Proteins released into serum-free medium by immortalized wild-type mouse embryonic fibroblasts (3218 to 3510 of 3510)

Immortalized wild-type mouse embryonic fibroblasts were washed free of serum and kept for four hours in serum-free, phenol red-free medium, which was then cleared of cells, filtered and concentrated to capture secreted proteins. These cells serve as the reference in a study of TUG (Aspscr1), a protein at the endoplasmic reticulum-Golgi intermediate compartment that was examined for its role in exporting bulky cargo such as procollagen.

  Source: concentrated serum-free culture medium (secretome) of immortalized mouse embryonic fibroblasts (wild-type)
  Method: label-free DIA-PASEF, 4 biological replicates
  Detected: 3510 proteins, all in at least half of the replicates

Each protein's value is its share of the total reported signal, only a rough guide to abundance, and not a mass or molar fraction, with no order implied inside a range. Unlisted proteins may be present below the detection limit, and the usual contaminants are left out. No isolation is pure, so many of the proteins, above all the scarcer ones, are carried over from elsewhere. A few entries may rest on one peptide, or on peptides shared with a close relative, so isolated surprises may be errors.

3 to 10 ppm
  Aamdc — known location: cytoplasm
  Acadm — known location: mitochondrion
  Acat1 — known location: mitochondrion
  Acp2 — known location: lysosome
  Agap3 — known location: cytoplasm
  Arf3 — known location: Golgi and cytoplasm
  Arfgef2 — known location: cytoplasm and membrane
  Arhgef12 — known location: cytoplasm and membrane
  Arhgef17
  ARMC8 — known location: nucleus and cytoplasm
  Arrdc1 — known location: cell membrane
  Atf7 — known location: nucleus and nucleoplasm
  B3galt6 — known location: Golgi
  Baz2a — known location: nucleus and nucleolus
  BNIP3L — known location: nucleus and endoplasmic reticulum
  BOLA3 — known location: mitochondrion
  Brd3 — known location: nucleus and chromosome
  Bub1b — known location: cytoplasm and nucleus
  Ccdc12
  Ccnk — known location: nucleus
  Ccnt1 — known location: nucleus
  Ccs — known location: cytoplasm
  Cdc40 — known location: nucleus
  Cdc42ep1 — known location: endomembrane system and cytoplasm
  Cdca3 — known location: cytoplasm and cytosol
  Cdk7 — known location: nucleus and cytoplasm
  Cdkn2b
  Celf1 — known location: nucleus and cytoplasm
  Cep170b — known location: cytoplasm and cytoskeleton
  Cfb — known location: secreted and cell surface
  Chd1 — known location: nucleus and cytoplasm
  Chek2 — known location: nucleus and pml body
  Chlsn — known location: secreted
  Cip2a — known location: cytoplasm and chromosome
  Ckap2 — known location: cytoplasm and cytoskeleton
  Clpb — known location: mitochondrion
  Commd8 — known location: cytoplasm and nucleus
  Crat — known location: endoplasmic reticulum and peroxisome
  CRBN — known location: cytoplasm and nucleus
  Dcun1d5 — known location: nucleus and cytoplasm
  Decr1 — known location: mitochondrion
  Dennd2b — known location: cytoplasm and cell cortex
  Dnaaf5 — known location: cytoplasm and cytoplasmic granule
  Dnajc7 — known location: cytoplasm and nucleus
  Dok1 — known location: cytoplasm and nucleus
  Dph1 — known location: nucleus and cytoplasm
  Dph5
  Dtd2 — known location: cytoplasm
  Ebna1bp2 — known location: nucleus and nucleolus
  Eif1ad — known location: nucleus
  Epha4 — known location: cell membrane and cell projection
  Ethe1 — known location: cytoplasm and nucleus
  Fam177a1
  Fam76b — known location: nucleus
  Fbxo2 — known location: cytoplasm and microsome membrane
  Fbxw8 — known location: cytoplasm and perinuclear region
  Fosl2 — known location: nucleus
  Ftsj1 — known location: cytoplasm and nucleus
  Gatad2b — known location: nucleus and chromosome
  Ggps1 — known location: cytoplasm and perinuclear region
  Gigyf2
  Glmn
  Gne — known location: cytoplasm and cytosol
  Golga2 — known location: Golgi and endoplasmic reticulum
  Golga3 — known location: cytoplasm and Golgi
  Gon7 — known location: nucleus
  Gosr1 — known location: Golgi
  Grb10 — known location: cytoplasm
  GRK2 — known location: cytoplasm and cell membrane
  Gsk3b — known location: cytoplasm and nucleus
  GTF2E1 — known location: nucleus
  Hccs — known location: mitochondrion and membrane
  Hic2 — known location: nucleus
  Hp1bp3 — known location: nucleus and chromosome
  Igfbp2 — known location: secreted
  Il1rn — known location: secreted and cytoplasm
  Il2rg — known location: cell membrane and cell surface
  Ilkap — known location: cytoplasm
  Ipo13 — known location: cytoplasm and nucleus
  Ipo8 — known location: cytoplasm and nucleus
  Irf2bp1 — known location: nucleus
  Irf2bpl — known location: nucleus
  Islr — known location: secreted
  IVD — known location: mitochondrion
  Ivns1abp — known location: cytoplasm and cytoskeleton
  KCMF1 — known location: cytoplasm and late endosome
  Kin — known location: nucleus and cytoplasm
  KRR1 — known location: nucleus and nucleolus
  Ltn1 — known location: cytoplasm and cytosol
  Lyplal1 — known location: cytoplasm and cytosol
  Map2k4 — known location: cytoplasm and nucleus
  Mapda
  Mars1 — known location: cytoplasm and cytosol
  Mcpt8 — known location: secreted and cytoplasmic granule
  Mecp2 — known location: nucleus
  Med20 — known location: nucleus
  MED30 — known location: nucleus
  Mettl13 — known location: cytoplasm and nucleus
  Mki67 — known location: chromosome and nucleus
  Mlst8 — known location: lysosome and cytoplasm
  Mms19 — known location: nucleus and cytoplasm
  Mrps27 — known location: cytoplasm and mitochondrion
  Mrps31 — known location: mitochondrion
  Mta1 — known location: nucleus and cytoplasm
  MTA3 — known location: nucleus and cytoplasm
  Mtmr3 — known location: cytoplasm and cytosol
  Mtmr6 — known location: cytoplasm and endoplasmic reticulum
  Myd88 — known location: cytoplasm and nucleus
  Myo1b
  Nadk2 — known location: mitochondrion
  Ncoa5 — known location: nucleus
  Ndufs6 — known location: mitochondrion
  Nelfa — known location: nucleus
  Nelfe — known location: nucleus and chromosome
  Nherf2 — known location: endomembrane system and nucleus
  Nmd3 — known location: cytoplasm and nucleus
  Nmt2 — known location: cytoplasm and membrane
  Noc3l — known location: nucleus and nucleolus
  Nop14 — known location: nucleus and nucleolus
  Nt5c3a — known location: cytoplasm
  Ntmt1 — known location: nucleus
  Nubp1 — known location: cytoplasm and nucleus
  Nudt1 — known location: cytoplasm and nucleus
  Nudt19 — known location: peroxisome
  Nudt7 — known location: peroxisome
  Ogt — known location: cytoplasm and nucleus
  Opa1 — known location: mitochondrion
  Orm1 — known location: secreted
  Pak4 — known location: cytoplasm
  Parg — known location: nucleus
  Pbx1 — known location: nucleus
  Pcbp3 — known location: cytoplasm
  Pdcd2 — known location: nucleus
  Peg3 — known location: nucleus and cytoplasm
  Phactr4 — known location: cytoplasm and cell projection
  Pml — known location: nucleus and nucleoplasm
  Pmm1 — known location: cytoplasm
  PMPCA — known location: mitochondrion
  Pold1 — known location: nucleus
  Poldip3 — known location: nucleus and cytoplasm
  Polr1b — known location: nucleus and nucleolus
  Por — known location: endoplasmic reticulum
  PPP1CC — known location: cytoplasm and nucleus
  PPP2R5E — known location: cytoplasm
  Prim2
  Prkcd — known location: cytoplasm and perinuclear region
  Prkrip1 — known location: nucleus and nucleolus
  PRPF3 — known location: nucleus
  Prpf40a — known location: nucleus
  Prrc2b
  Psmd10 — known location: cytoplasm and nucleus
  PSME4 — known location: cytoplasm and cytosol
  Ptp4a2 — known location: cell membrane and early endosome
  Ptpn6 — known location: cytoplasm and nucleus
  Rab10 — known location: cytoplasmic vesicle membrane and Golgi
  Rab23 — known location: cell membrane and cytoplasm
  Rab3gap2 — known location: cytoplasm and endoplasmic reticulum
  Rab8a — known location: cell membrane and Golgi
  Rad50 — known location: nucleus and chromosome
  Rad51ap1 — known location: chromosome and nucleus
  RAF1 — known location: cytoplasm and cell membrane
  Rchy1 — known location: nucleus and cytoplasm
  Relch — known location: recycling endosome and Golgi
  RILPL1 — known location: cytoplasm and cytosol
  Rin1 — known location: cytoplasm and membrane
  Ring1 — known location: nucleus
  Rnaseh2a — known location: nucleus
  RNF20 — known location: nucleus
  Rtf2 — known location: chromosome
  Rtn4rl2 — known location: cell membrane and membrane raft
  Rufy1 — known location: early endosome membrane
  S100a14 — known location: cytoplasm
  Safb2 — known location: cytoplasm and nucleus
  Scaf8 — known location: nucleus
  SCP2 — known location: peroxisome and cytoplasm
  Scrn3
  Selenoh
  Sema4c — known location: postsynaptic density membrane and cytoplasmic vesicle
  Sestd1
  Sik3 — known location: cytoplasm
  Sin3a — known location: nucleus and nucleolus
  Slc2a1 — known location: cell membrane and photoreceptor inner segment
  Slc44a2 — known location: cell membrane and mitochondrion
  SMAD2 — known location: cytoplasm and nucleus
  Smpdl3b — known location: secreted and cell membrane
  Snap29 — known location: cytoplasm and Golgi
  Snx17 — known location: cytoplasm and early endosome
  Sorcs2 — known location: cell membrane and cell projection
  Sos1
  Srgap2 — known location: cell membrane and cell projection
  Stn1 — known location: nucleus and chromosome
  Stxbp3 — known location: cytoplasm and cytosol
  SUCLG2 — known location: mitochondrion
  Synpo — known location: cytoplasm and cytoskeleton
  TBC1D1 — known location: nucleus
  Tbc1d13 — known location: membrane and cytoplasm
  Tbl3 — known location: nucleus and nucleolus
  Ten1 — known location: nucleus and chromosome
  Tmem59 — known location: late endosome membrane and lysosome
  Tmlhe — known location: mitochondrion
  Tnrc6b — known location: cytoplasm and p-body
  TOMM22 — known location: mitochondrion
  Tor1aip2
  Tpst1 — known location: Golgi
  Trim25 — known location: cytoplasm and stress granule
  Trim33 — known location: nucleus
  Trmt5 — known location: mitochondrion and nucleus
  Tsen34 — known location: nucleus and nucleolus
  Ttc1
  Ttc27
  U2surp — known location: nucleus
  Ube2q1 — known location: nucleus and cell projection
  Ubqln4 — known location: nucleus and cytoplasm
  Upf2 — known location: cytoplasm and perinuclear region
  Usp9y
  Vac14 — known location: endosome membrane and microsome membrane
  Vrk3 — known location: nucleus and cytoplasm
  Vti1b — known location: early endosome membrane and late endosome membrane
  Wdhd1 — known location: nucleus and nucleoplasm
  Wdr33 — known location: nucleus
  WDR70
  Wdr89
  Wrap53 — known location: nucleus and cajal body
  Ythdc1 — known location: nucleus
  Zc3h14 — known location: nucleus
  Znf326 — known location: nucleus
  Znf622 — known location: cytoplasm and nucleus
  Zw10 — known location: cytoplasm and endoplasmic reticulum

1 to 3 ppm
  Acss2 — known location: cytoplasm and cytosol
  Akt2 — known location: cytoplasm and nucleus
  Apobr — known location: cell membrane
  ARF2 — known location: Golgi
  Bcr — known location: postsynaptic density and cell projection
  Casp12
  Cfap418 — known location: cytoplasm and photoreceptor inner segment
  Chek1 — known location: nucleus and chromosome
  Cmtr1 — known location: nucleus
  CNOT10
  Cog7 — known location: Golgi
  COMMD1 — known location: nucleus and cytoplasm
  CRABP1 — known location: cytoplasm
  Dbndd2
  DHX30 — known location: cytoplasm and mitochondrion
  Dhx8 — known location: nucleus
  DSCC1 — known location: nucleus
  Dus3l
  Emg1 — known location: nucleus and nucleolus
  Eola1
  Etfa — known location: mitochondrion
  Fis1 — known location: mitochondrion and peroxisome
  Gemin6 — known location: nucleus and nucleoplasm
  Gpkow — known location: nucleus
  Gstz1 — known location: cytoplasm
  Hdac3 — known location: nucleus and chromosome
  Hemk2 — known location: nucleus
  Hgf
  Ifrd2
  Kyat3
  Lcp1 — known location: cytoplasm and cytoskeleton
  Macroh2a1 — known location: nucleus and chromosome
  Map4k5 — known location: cytoplasm
  Mecr — known location: mitochondrion
  Myo5a
  Naa30 — known location: cytoplasm and nucleus
  PIP4K2C — known location: endoplasmic reticulum and cytoplasm
  Rab11fip5 — known location: cytoplasm and recycling endosome membrane
  RAB3B/RAB3C — known location: cell membrane and Golgi
  Rab3gap1 — known location: cytoplasm and endoplasmic reticulum
  Ripk2 — known location: cytoplasm and cell membrane
  Rnf2 — known location: nucleus and cytoplasm
  Rnf214
  S100a1 — known location: cytoplasm and sarcoplasmic reticulum
  Stk4 — known location: cytoplasm and nucleus
  Tln2 — known location: cytoplasm and cell junction
  Tnfrsf11b — known location: secreted
  Toe1 — known location: nucleus and nucleolus
  Top3b
  TRIP12 — known location: nucleus and nucleoplasm
  Uros — known location: cytoplasm and cytosol
  Vegfb — known location: secreted
  Wtap — known location: nucleus and nucleoplasm

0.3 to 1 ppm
  Anapc7 — known location: cytoplasm and cytoskeleton
  Cdk5 — known location: nucleus and cytoplasm
  Ensa — known location: cytoplasm
  Mif4gd — known location: cytoplasm and nucleus
  Ndufaf7 — known location: mitochondrion
  Nub1 — known location: nucleus
  Rabac1 — known location: cell membrane and cytoplasm
  Thoc2 — known location: nucleus and cytoplasm
  Tprkb — known location: cytoplasm and cytosol
  Utp18 — known location: nucleus and nucleolus
  Vps51 — known location: Golgi and recycling endosome

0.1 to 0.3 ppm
  Tmem263 — known location: membrane